**MUD21.12 (Ribosomal protein L25/Gln-tRNA synthetase, anti-codon-binding domain-containing protein), Arabidopsis thaliana [Q9FKZ4]**

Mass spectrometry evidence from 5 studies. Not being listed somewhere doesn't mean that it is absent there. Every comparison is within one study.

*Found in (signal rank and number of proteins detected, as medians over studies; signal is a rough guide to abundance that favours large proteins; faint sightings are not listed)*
whole plant: rank 2200 of 10000 (1 study)
mature pollen: rank 2100 of 3700 (1 study)
seedling: rank 3200 of 6800 (1 study)

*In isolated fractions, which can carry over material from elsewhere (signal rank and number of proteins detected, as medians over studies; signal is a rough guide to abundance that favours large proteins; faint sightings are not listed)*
cell suspension culture, soluble fraction: rank 850 of 6000 (1 study)
seed, monosomes: rank 880 of 6300 (1 study)

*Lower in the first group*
Cvi-0 vs Col-0, imbibed seeds, monosomal fraction [seeds of Arabidopsis thaliana accession Cvi-0 vs seeds of Arabidopsis thaliana accession Col-0]: 6-fold (n=3)
Cvi-0 vs Col-0, imbibed seeds, polysomal fraction [seeds of Arabidopsis thaliana accession Cvi-0 vs seeds of Arabidopsis thaliana accession Col-0]: 1.8-fold (n=3)